FOXN2 – Forkhead box protein N2 in Homo sapiens [P32314]

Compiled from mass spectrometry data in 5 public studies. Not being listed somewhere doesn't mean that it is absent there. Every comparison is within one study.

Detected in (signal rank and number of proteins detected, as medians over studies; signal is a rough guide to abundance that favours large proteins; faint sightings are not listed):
SEM cells | #3900 of 8100 (1 study)

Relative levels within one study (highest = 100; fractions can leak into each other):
SUM149PT cells 100, CAL-51 cells 66, MCF7 cells 54, HCC38 cells 50, down to HCC1419 cells 30

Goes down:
E14 (1 µM, 18 h) vs DMSO [human MM.1S multiple myeloma cells]: 3.9x (n=4)

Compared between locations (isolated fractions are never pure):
nucleus vs cytosol, resting cells [Homo sapiens CD4+ T cells]: 2.8x higher (n=3)

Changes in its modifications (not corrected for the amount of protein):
S273 phosphorylation (P32314): 10% serum (10 min) vs untreated [human DLD-1 cells]: 13x higher (n=4)